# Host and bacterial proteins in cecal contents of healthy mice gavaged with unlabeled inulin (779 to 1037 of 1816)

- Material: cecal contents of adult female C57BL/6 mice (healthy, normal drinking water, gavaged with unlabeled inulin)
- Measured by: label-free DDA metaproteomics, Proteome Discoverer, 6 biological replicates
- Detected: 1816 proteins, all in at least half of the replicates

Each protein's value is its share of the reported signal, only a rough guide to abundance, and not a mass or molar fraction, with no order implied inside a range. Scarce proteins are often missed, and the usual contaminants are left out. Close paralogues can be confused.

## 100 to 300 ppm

| gene name | accession | protein | organism |
| --- | --- | --- | --- |
| A4V02_13415 | A0A1B1SCS8 | OmpH family outer membrane protein | Muribaculum intestinale |
| ahpC | A0A1B1S9F6 | Alkyl hydroperoxide reductase C | Muribaculum intestinale |
| atpH | A0A1U7NMW7 | ATP synthase subunit delta | Dubosiella newyorkensis |
| BT_0701 | Q8A9W4 | Putative ATPase/kinase | Bacteroides thetaiotaomicron |
| BT_1548 | Q8A7H6 | Phosphoglucomutase phosphomannomutase | Bacteroides thetaiotaomicron |
| Cct4 | P80315 | T-complex protein 1 subunit delta | Mus musculus |
| Ces1c | P23953 | Carboxylesterase 1C | Mus musculus |
| grdE_2 | U2TL41 | Glycine reductase, subunit ABC | Olsenella profusa |
| infC | A0A1U7NNP7 | Translation initiation factor IF-3 | Dubosiella newyorkensis |
| Nap1l1 | P28656 | Nucleosome assembly protein 1-like 1 | Mus musculus |
| Ncl | P09405 | Nucleolin | Mus musculus |
| P01638 | P01638 | Ig kappa chain V-V region L6 | Mus musculus |
| Ppia | P17742 | Peptidyl-prolyl cis-trans isomerase A | Mus musculus |
| PU94_10110 | A0A0B2JC73 | Transcriptional regulator | Coprobacter secundus |
| rplR | Q8A492 | Large ribosomal subunit protein uL18 | Bacteroides thetaiotaomicron |
| rplW | A0A4Z0V7X3 | 50S ribosomal protein L23 | Duncaniella freteri |
| rpmI | A0A1U7NNP0 | 50S ribosomal protein L35 | Dubosiella newyorkensis |
| SAMN04489758_11933 | A0A1I0FK41 | IMP dehydrogenase | Thomasclavelia cocleata |
| Slc25a5 | P51881 | ADP/ATP translocase 2 | Mus musculus |
| Taldo1 | Q93092 | Transaldolase | Mus musculus |
| thrS | A0A1M5DPG9 | Threonine--tRNA ligase | Bacteroides faecichinchillae |

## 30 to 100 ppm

| symbol | protein id | protein name | organism |
| --- | --- | --- | --- |
| A4V02_00185 | A0A1B1S696 | ATPase | Muribaculum intestinale |
| A4V02_00245 | A0A1B1S6B0 | Transketolase | Muribaculum intestinale |
| A4V02_00365 | A0A1B1S6D5 | Tubulin like | Muribaculum intestinale |
| A4V02_00530 | A0A1B1S6G1 | Methylmalonyl-CoA epimerase | Muribaculum intestinale |
| A4V02_02470 | A0A1B1S7D2 | OMP_b-brl_2 domain-containing protein | Muribaculum intestinale |
| A4V02_07415 | A0A1B1SDL9 | Leucine-rich repeat domain-containing protein | Muribaculum intestinale |
| A4V02_09205 | A0A1B1SAR3 | Uncharacterized protein | Muribaculum intestinale |
| A4V02_09470 | A0A1B1SAV4 | UDP-glucose 4-epimerase | Muribaculum intestinale |
| A4V02_11825 | A0A1B1SC23 | Saccharopine dehydrogenase | Muribaculum intestinale |
| A4V03_13920 | A0A1C7H3K0 | DNA-binding response regulator | Bacteroides caecimuris |
| acpP | A0A1B1SB86 | Acyl carrier protein | Muribaculum intestinale |
| Acsf2 | Q8VCW8 | Medium-chain acyl-CoA ligase ACSF2, mitochondrial | Mus musculus |
| Actr3 | Q99JY9 | Actin-related protein 3 | Mus musculus |
| Afm | O89020 | Afamin | Mus musculus |
| Ak3 | Q9WTP7 | GTP:AMP phosphotransferase AK3, mitochondrial | Mus musculus |
| Akr1b1 | P45376 | Aldo-keto reductase family 1 member B1 | Mus musculus |
| alaS | A0A4Z0V115 | Alanine--tRNA ligase | Duncaniella freteri |
| Aldh1a1 | P24549 | Aldehyde dehydrogenase 1A1 | Mus musculus |
| Aldh1b1 | Q9CZS1 | Aldehyde dehydrogenase X, mitochondrial | Mus musculus |
| Aldh1l1 | Q8R0Y6 | Cytosolic 10-formyltetrahydrofolate dehydrogenase | Mus musculus |
| Amuc_0127 | B2ULS7 | Transposase IS3/IS911 family protein | Akkermansia muciniphila |
| Amuc_0281 | B2UMR7 | Histone family protein DNA-binding protein | Akkermansia muciniphila |
| Amuc_0362 | B2UMZ5 | Uncharacterized protein | Akkermansia muciniphila |
| Amuc_0799 | B2UQ98 | Pyruvate flavodoxin/ferredoxin oxidoreductase domain protein | Akkermansia muciniphila |
| Amuc_0866 | B2UQG4 | Mucin-associated surface protein (MASP) | Akkermansia muciniphila |
| Amuc_1098 | B2UR39 | Type II and III secretion system protein | Akkermansia muciniphila |
| Amuc_1213 | B2URF3 | Uncharacterized protein | Akkermansia muciniphila |
| Amuc_1592 | B2ULM5 | Superoxide dismutase | Akkermansia muciniphila |
| Amuc_1642 | B2UM18 | Enoyl-[acyl-carrier-protein] reductase | Akkermansia muciniphila |
| Anxa1 | P10107 | Annexin A1 | Mus musculus |
| Apcs | P12246 | Serum amyloid P-component | Mus musculus |
| Apeh | Q8R146 | Acylamino-acid-releasing enzyme | Mus musculus |
| Apoa2 | P09813 | Apolipoprotein A-II | Mus musculus |
| Arf3 | P61205 | ADP-ribosylation factor 3 | Mus musculus |
| argG | A0A1U7NNK6 | Argininosuccinate synthase | Dubosiella newyorkensis |
| Arhgdia | Q99PT1 | Rho GDP-dissociation inhibitor 1 | Mus musculus |
| asnS | A0A1M5AUJ1 | Asparagine--tRNA ligase | Bacteroides faecichinchillae |
| Atp1b1 | P14094 | Sodium/potassium-transporting ATPase subunit beta-1 | Mus musculus |
| Atp5f1c | Q91VR2 | ATP synthase F(1) complex subunit gamma, mitochondrial | Mus musculus |
| atpA | A0A1B1SBG9 | ATP synthase subunit alpha | Muribaculum intestinale |
| Blmh | Q8R016 | Bleomycin hydrolase | Mus musculus |
| Blvrb | Q923D2 | Flavin reductase (NADPH) | Mus musculus |
| BN607_02339 | R6W489 | Cationic outer membrane protein OmpH | Bacteroides faecis |
| BN607_02908 | R6W680 | Protein TonB | Bacteroides faecis |
| BO225_00485 | A0A1U7NQN2 | ABC transporter substrate-binding protein | Dubosiella newyorkensis |
| BO225_00515 | A0A1U7NQP1 | DUF5105 domain-containing protein | Dubosiella newyorkensis |
| BO225_00765 | A0A1U7NQJ3 | Pyrophosphate phospho-hydrolase | Dubosiella newyorkensis |
| BO225_01790 | A0A1U7NPP1 | Protein jag | Dubosiella newyorkensis |
| BO225_02060 | A0A1U7NPW6 | Uncharacterized protein | Dubosiella newyorkensis |
| BO225_02170 | A0A1U7NPW1 | Transketolase | Dubosiella newyorkensis |
| BO225_02185 | A0A1U7NPV7 | Uncharacterized protein | Dubosiella newyorkensis |
| BO225_03735 | A0A1U7NNX5 | DJ-1 family protein | Dubosiella newyorkensis |
| BO225_03975 | A0A1U7NNM2 | 6-phospho-beta-glucosidase | Dubosiella newyorkensis |
| BO225_04480 | A0A1U7NNC8 | Glutamine synthetase type III | Dubosiella newyorkensis |
| BO225_04645 | A0A1U7NNF4 | Adenylosuccinate lyase | Dubosiella newyorkensis |
| BO225_05215 | A0A1U7NN66 | CDP-glucose 4,6-dehydratase | Dubosiella newyorkensis |
| BO225_05355 | A0A1U7NMS8 | Toxin MazF | Dubosiella newyorkensis |
| BO225_06300 | A0A1U7NMF5 | 3-deoxy-7-phosphoheptulonate synthase | Dubosiella newyorkensis |
| BO225_06585 | A0A1U7NMB2 | Glucosamine-fructose-6-phosphate aminotransferase | Dubosiella newyorkensis |
| BO225_06895 | A0A1U7NM43 | Uncharacterized protein | Dubosiella newyorkensis |
| BO225_07345 | A0A1U7NLX6 | Peptidase | Dubosiella newyorkensis |
| BO225_08470 | A0A1U7NLA2 | Thiol reductase thioredoxin | Dubosiella newyorkensis |
| BO225_08480 | A0A1U7NL68 | UDP-N-acetylmuramate--alanine ligase | Dubosiella newyorkensis |
| BO225_09250 | A0A1U7NKU8 | Radical_SAM domain-containing protein | Dubosiella newyorkensis |
| BO225_09400 | A0A1U7NKQ8 | SUF system NifU family Fe-S cluster assembly protein | Dubosiella newyorkensis |
| BO225_10315 | A0A1U7NK98 | Lipoprotein | Dubosiella newyorkensis |
| BO225_10585 | A0A1U7NJZ4 | 2-oxoglutarate reductase | Dubosiella newyorkensis |
| BO225_10815 | A0A1U7NK75 | Phosphohexomutase | Dubosiella newyorkensis |
| BO225_11315 | A0A1U7NJM7 | Uncharacterized protein | Dubosiella newyorkensis |
| BO225_11585 | A0A1U7NJQ9 | Glycoside hydrolase | Dubosiella newyorkensis |
| BT_0900 | Q8A9B5 | Putative tetratricopeptide repeat family protein | Bacteroides thetaiotaomicron |
| BT_2167 | Q8A5S1 | Tetracycline resistance protein TetQ | Bacteroides thetaiotaomicron |
| BT_2256 | Q8A5I3 | Fumarate hydratase class I | Bacteroides thetaiotaomicron |
| BT_2493 | Q8A4V4 | ROK family transcriptional repressor, with glucokinase domain | Bacteroides thetaiotaomicron |
| BT_2658 | Q8A4E1 | Fimbrillin_C domain-containing protein | Bacteroides thetaiotaomicron |
| BT_2736 | Q8A467 | Ribosomal protein L10 | Bacteroides thetaiotaomicron |
| BT_2844 | Q8A3W0 | TPR domain protein | Bacteroides thetaiotaomicron |
| BT_4247 | Q89ZX4 | SusC homolog | Bacteroides thetaiotaomicron |
| BXY_10960 | D6D8A4 | Outer membrane receptor for ferrienterochelin and colicins | Bacteroides xylanisolvens |
| Calr | P14211 | Calreticulin | Mus musculus |
| Casp1 | P29452 | Caspase-1 | Mus musculus |
| Cct2 | P80314 | T-complex protein 1 subunit beta | Mus musculus |
| Ces1d | Q8VCT4 | Carboxylesterase 1D | Mus musculus |
| Ces2c | Q91WG0 | Acylcarnitine hydrolase | Mus musculus |
| Cfl1 | P18760 | Cofilin-1 | Mus musculus |
| Cfp | P11680 | Properdin | Mus musculus |
| Chil3 | O35744 | Chitinase-like protein 3 | Mus musculus |
| Cmpk1 | Q9DBP5 | UMP-CMP kinase | Mus musculus |
| Cox5a | P12787 | Cytochrome c oxidase subunit 5A, mitochondrial | Mus musculus |
| Cox5b | P19536 | Cytochrome c oxidase subunit 5B, mitochondrial | Mus musculus |
| Crip1 | P63254 | Cysteine-rich protein 1 | Mus musculus |
| Ctnna1 | P26231 | Catenin alpha-1 | Mus musculus |
| Ctnnd1 | P30999 | Catenin delta-1 | Mus musculus |
| Ctss | O70370 | Cathepsin S | Mus musculus |
| D7W50_10635 | A0A3A9BMR6 | 4Fe-4S dicluster domain-containing protein | Bacteroides caecimuris |
| Dbi | P31786 | Acyl-CoA-binding protein | Mus musculus |
| Ddt | O35215 | D-dopachrome decarboxylase | Mus musculus |
| Defa22 | Q8C1N8 | Alpha-defensin 22 | Mus musculus |
| dnaK | A0A1C7GZC7 | Chaperone protein DnaK | Bacteroides caecimuris |
| dnaK | A0A1I0C665 | Chaperone protein DnaK | Thomasclavelia cocleata |
| Dstn | Q9R0P5 | Destrin | Mus musculus |
| efp | B2UQH2 | Elongation factor P | Akkermansia muciniphila |
| efp | A0A1B1S9J1 | Elongation factor P | Muribaculum intestinale |
| Eif2s1 | Q6ZWX6 | Eukaryotic translation initiation factor 2 subunit 1 | Mus musculus |
| eno | Q89Z05 | Enolase | Bacteroides thetaiotaomicron |
| Etfb | Q9DCW4 | Electron transfer flavoprotein subunit beta | Mus musculus |
| EZ315_03510 | A0A4Z0V7U4 | OmpA-like domain-containing protein | Duncaniella freteri |
| EZ315_03990 | A0A4Z0V861 | Tagaturonate reductase | Duncaniella freteri |
| EZ315_04835 | A0A4Z0V4G4 | DUF3467 domain-containing protein | Duncaniella freteri |
| EZ315_06160 | A0A4Z0V970 | zf-RING_7 domain-containing protein | Duncaniella freteri |
| EZ315_09465 | A0A4Z0VBB9 | Gluconate 5-dehydrogenase | Duncaniella freteri |
| EZ315_11400 | A0A4Z0V164 | Biotin/lipoyl-binding protein | Duncaniella freteri |
| F11r | O88792 | Junctional adhesion molecule A | Mus musculus |
| fabF | A0A1B1SB87 | 3-oxoacyl-[acyl-carrier-protein] synthase 2 | Muribaculum intestinale |
| Fabp6 | P51162 | Gastrotropin | Mus musculus |
| Fahd1 | Q8R0F8 | Oxaloacetate tautomerase FAHD1, mitochondrial | Mus musculus |
| Fga | E9PV24 | Fibrinogen alpha chain | Mus musculus |
| Flna | Q8BTM8 | Filamin-A | Mus musculus |
| Galns | Q571E4 | N-acetylgalactosamine-6-sulfatase | Mus musculus |
| glgP | A0A4Z0V618 | Alpha-glucan family phosphorylase | Duncaniella freteri |
| glmM | A0A1U7NL05 | Phosphoglucosamine mutase | Dubosiella newyorkensis |
| gltX | A0A1U7NQ49 | Glutamate--tRNA ligase | Dubosiella newyorkensis |
| glyA | A0A1U7NQG4 | Serine hydroxymethyltransferase | Dubosiella newyorkensis |
| glyQS | A0A1B1S7J1 | Glycine--tRNA ligase | Muribaculum intestinale |
| Gpi | P06745 | Glucose-6-phosphate isomerase | Mus musculus |
| Gpld1 | O70362 | Phosphatidylinositol-glycan-specific phospholipase D | Mus musculus |
| gpmA | A0A1U7NPJ7 | 2,3-bisphosphoglycerate-dependent phosphoglycerate mutase | Dubosiella newyorkensis |
| gpmI | A0A1B1SB85 | 2,3-bisphosphoglycerate-independent phosphoglycerate mutase | Muribaculum intestinale |
| Grn | P28798 | Progranulin | Mus musculus |
| groES | Q5LAF5 | Co-chaperonin GroES | Bacteroides fragilis |
| groS | A0A1B1S9W2 | 10 kDa chaperonin | Muribaculum intestinale |
| Gsn | P13020 | Gelsolin | Mus musculus |
| guaA | A0A0B2JLY2 | GMP synthase [glutamine-hydrolyzing] | Coprobacter secundus |
| H1-2 | P15864 | Histone H1.2 | Mus musculus |
| H1-4 | P43274 | Histone H1.4 | Mus musculus |
| H1-5 | P43276 | Histone H1.5 | Mus musculus |
| H2ac21 | Q64522 | Histone H2A type 2-B | Mus musculus |
| Hgfac | Q9R098 | Hepatocyte growth factor activator serine protease | Mus musculus |
| htpG | A0A1U7NNM7 | Chaperone protein HtpG | Dubosiella newyorkensis |
| Ighg1 | P01869 | Ig gamma-1 chain C region, membrane-bound form | Mus musculus |
| Igkv5-48 | P01642 | Immunoglobulin kappa variable 5-48 | Mus musculus |
| Il1rap | Q61730 | Interleukin-1 receptor accessory protein | Mus musculus |
| infA | A0A1U7NLM3 | Translation initiation factor IF-1 | Dubosiella newyorkensis |
| infB | A0A1B1SB40 | Translation initiation factor IF-2 | Muribaculum intestinale |
| infC | A0A1C7GY74 | Translation initiation factor IF-3 | Bacteroides caecimuris |
| Inhca | Q9DBD0 | Inhibitor of carbonic anhydrase | Mus musculus |
| Itgb2 | P11835 | Integrin beta-2 | Mus musculus |
| kbl | A0A0H3CDP9 | 2-amino-3-ketobutyrate coenzyme A ligase | Enterobacter cloacae |
| Lcp1 | Q61233 | Plastin-2 | Mus musculus |
| lysS | A0A1U7NLJ4 | Lysine--tRNA ligase | Dubosiella newyorkensis |
| Map2k1 | P31938 | Dual specificity mitogen-activated protein kinase kinase 1 | Mus musculus |
| Marcks | P26645 | Myristoylated alanine-rich C-kinase substrate | Mus musculus |
| Mdh2 | P08249 | Malate dehydrogenase, mitochondrial | Mus musculus |
| metG | A0A1U7NJL8 | Methionine--tRNA ligase | Dubosiella newyorkensis |
| Mmp8 | O70138 | Neutrophil collagenase | Mus musculus |
| Mpo | P11247 | Myeloperoxidase | Mus musculus |
| mutA | A0A4Z0UZT4 | Methylmalonyl-CoA mutase | Duncaniella freteri |
| Myl6 | Q60605 | Myosin light polypeptide 6 | Mus musculus |
| Nap1l4 | Q78ZA7 | Nucleosome assembly protein 1-like 4 | Mus musculus |
| Ndufa10 | Q99LC3 | NADH dehydrogenase [ubiquinone] 1 alpha subcomplex subunit 10, mitochondrial | Mus musculus |
| Nherf1 | P70441 | Na(+)/H(+) exchange regulatory cofactor NHE-RF1 | Mus musculus |
| Ocm | P51879 | Oncomodulin | Mus musculus |
| Olsu_0802 | E1QZV1 | Aldehyde-alcohol dehydrogenase | Olsenella uli |
| P01654 | P01654 | Ig kappa chain V-III region PC 2880/PC 1229 | Mus musculus |
| P01750 | P01750 | Ig heavy chain V region 102 | Mus musculus |
| P01801 | P01801 | Ig heavy chain V-III region J606 | Mus musculus |
| P4hb | P09103 | Protein disulfide-isomerase | Mus musculus |
| pcp | A0A1U7NNW7 | Pyrrolidone-carboxylate peptidase | Dubosiella newyorkensis |
| Pdia3 | P27773 | Protein disulfide-isomerase A3 | Mus musculus |
| pfkA | A0A1B1SCK6 | ATP-dependent 6-phosphofructokinase | Muribaculum intestinale |
| pgk | Q8A753 | Phosphoglycerate kinase | Bacteroides thetaiotaomicron |
| pgk | A0A1I0GLK8 | Phosphoglycerate kinase | Thomasclavelia cocleata |
| Pgk1 | P09411 | Phosphoglycerate kinase 1 | Mus musculus |
| pheS | A0A1U7NQ97 | Phenylalanine--tRNA ligase alpha subunit | Dubosiella newyorkensis |
| Plbd1 | Q8VCI0 | Phospholipase B-like 1 | Mus musculus |
| Plg | P20918 | Plasminogen | Mus musculus |
| Pls1 | Q3V0K9 | Plastin-1 | Mus musculus |
| pnp | Q8A4N6 | Polyribonucleotide nucleotidyltransferase | Bacteroides thetaiotaomicron |
| pnp | A0A0B2JKB1 | Polyribonucleotide nucleotidyltransferase | Coprobacter secundus |
| prfA | A0A1U7NQ23 | Peptide chain release factor 1 | Dubosiella newyorkensis |
| Psma7 | Q9Z2U0 | Proteasome subunit alpha type-7 | Mus musculus |
| Psmd7 | P26516 | 26S proteasome non-ATPase regulatory subunit 7 | Mus musculus |
| purA | A0A1U7NQ73 | Adenylosuccinate synthetase | Dubosiella newyorkensis |
| purE | A0A1U7NPK8 | N5-carboxyaminoimidazole ribonucleotide mutase | Dubosiella newyorkensis |
| purH | A0A1M4UKE3 | Bifunctional purine biosynthesis protein PurH | Bacteroides faecichinchillae |
| pyrG | A0A1U7NNE0 | CTP synthase | Dubosiella newyorkensis |
| Rab11b | P46638 | Ras-related protein Rab-11B | Mus musculus |
| Ran | P62827 | GTP-binding nuclear protein Ran | Mus musculus |
| Reg1 | P43137 | Lithostathine-1 | Mus musculus |
| rnr | A0A1U7NN31 | Ribonuclease R | Dubosiella newyorkensis |
| Rpl11 | Q9CXW4 | Large ribosomal subunit protein uL5 | Mus musculus |
| Rpl14 | Q9CR57 | Large ribosomal subunit protein eL14 | Mus musculus |
| Rpl31 | P62900 | Large ribosomal subunit protein eL31 | Mus musculus |
| Rpl35 | Q6ZWV7 | Large ribosomal subunit protein uL29 | Mus musculus |
| rplA | A0A1H1NAS7 | 50S ribosomal protein L1 | Parafannyhessea umbonata |
| rplA | E1QX69 | 50S ribosomal protein L1 | Olsenella uli |
| rplB | B2UMT7 | Large ribosomal subunit protein uL2 | Akkermansia muciniphila |
| rplD | B2UMT9 | 50S ribosomal protein L4 | Akkermansia muciniphila |
| rplF | A0A100YWM5 | 50S ribosomal protein L6 | Tractidigestivibacter scatoligenes |
| rplI | Q5L9B7 | Large ribosomal subunit protein bL9 | Bacteroides fragilis |
| rplM | B2URH4 | Large ribosomal subunit protein uL13 | Akkermansia muciniphila |
| rplM | J2X1H1 | 50S ribosomal protein L13 | Klebsiella pneumoniae |
| rplO | Q8A495 | Large ribosomal subunit protein uL15 | Bacteroides thetaiotaomicron |
| rplP | A0A1M5CYM3 | 50S ribosomal protein L16 | Bacteroides faecichinchillae |
| rplR | B2UQM6 | 50S ribosomal protein L18 | Akkermansia muciniphila |
| rplS | A0A4Z0V8Y4 | 50S ribosomal protein L19 | Duncaniella freteri |
| rplS | A0A6L3FDK8 | 50S ribosomal protein L19 | Bacteroides salyersiae |
| rplU | A0A4S1ZFD2 | 50S ribosomal protein L21 | Muribaculum intestinale |
| rplV | B2UMT4 | Large ribosomal subunit protein uL22 | Akkermansia muciniphila |
| rpmC | B2UMT1 | 50S ribosomal protein L29 | Akkermansia muciniphila |
| rpmD | A0A1C7H1W9 | 50S ribosomal protein L30 | Bacteroides caecimuris |
| rpoC | U2TJC6 | DNA-directed RNA polymerase subunit beta' | Olsenella profusa |
| Rps11 | P62281 | Small ribosomal subunit protein uS17 | Mus musculus |
| Rps21 | Q9CQR2 | Small ribosomal subunit protein eS21 | Mus musculus |
| Rps3 | P62908 | Small ribosomal subunit protein uS3 | Mus musculus |
| Rpsa | P14206 | Small ribosomal subunit protein uS2 | Mus musculus |
| rpsC | A0A4Z0V4V0 | 30S ribosomal protein S3 | Duncaniella freteri |
| rpsD | A0A1B1SCH9 | 30S ribosomal protein S4 | Muribaculum intestinale |
| rpsE | A0A1M5CZJ8 | 30S ribosomal protein S5 | Bacteroides faecichinchillae |
| rpsI | A0A4Z0VAI0 | 30S ribosomal protein S9 | Duncaniella freteri |
| rpsJ | A0A1B1SCE2 | 30S ribosomal protein S10 | Muribaculum intestinale |
| rpsM | B2UNG5 | Small ribosomal subunit protein uS13 | Akkermansia muciniphila |
| Saa4 | P31532 | Serum amyloid A-4 protein | Mus musculus |
| SAMN05444349_10922 | A0A1M4XW48 | Myo-inositol-1-phosphate synthase | Bacteroides faecichinchillae |
| Serpinc1 | P32261 | Antithrombin-III | Mus musculus |
| Sf1 | Q64213 | Splicing factor 1 | Mus musculus |
| Slc39a4 | Q78IQ7 | Zinc transporter ZIP4 | Mus musculus |
| Slc3a1 | Q91WV7 | Amino acid transporter heavy chain SLC3A1 | Mus musculus |
| Sqor | Q9R112 | Sulfide:quinone oxidoreductase, mitochondrial | Mus musculus |
| tsf | B2UPX5 | Elongation factor Ts | Akkermansia muciniphila |
| tsf | Q8A0Z3 | Elongation factor Ts | Bacteroides thetaiotaomicron |
| Ugdh | O70475 | UDP-glucose 6-dehydrogenase | Mus musculus |
| Uqcrc2 | Q9DB77 | Cytochrome b-c1 complex subunit 2, mitochondrial | Mus musculus |
| Uqcrfs1 | Q9CR68 | Cytochrome b-c1 complex subunit Rieske, mitochondrial | Mus musculus |
| Uqcrh | P99028 | Cytochrome b-c1 complex subunit 6, mitochondrial | Mus musculus |
| uxaC | A0A1U7NKB1 | Uronate isomerase | Dubosiella newyorkensis |
| xylA | A0A1B1SCX3 | Xylose isomerase | Muribaculum intestinale |
| Ywhae | P62259 | 14-3-3 protein epsilon | Mus musculus |